# Bacteroides thetaiotaomicron rplQ (Large ribosomal subunit protein bL17)

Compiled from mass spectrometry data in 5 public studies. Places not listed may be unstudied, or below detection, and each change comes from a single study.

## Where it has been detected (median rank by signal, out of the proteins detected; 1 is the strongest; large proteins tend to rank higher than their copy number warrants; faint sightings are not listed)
* cultured cells (Bacteroides thetaiotaomicron with Agathobacter rectalis); rank 73 of 2000 (1 study)
* cultured cells; rank 110 of 1900 (4 studies, 74 to 400)

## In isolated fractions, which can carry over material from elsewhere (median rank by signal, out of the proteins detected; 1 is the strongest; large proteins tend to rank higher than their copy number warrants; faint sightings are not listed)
* cultured cells, membranes; rank 20 of 3200 (1 study)

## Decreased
* whole cells of Bacteroides thetaiotaomicron VPI-5482 | rokA deletion in ppGpp0 background vs ppGpp0 alone | 1.6× (n=6)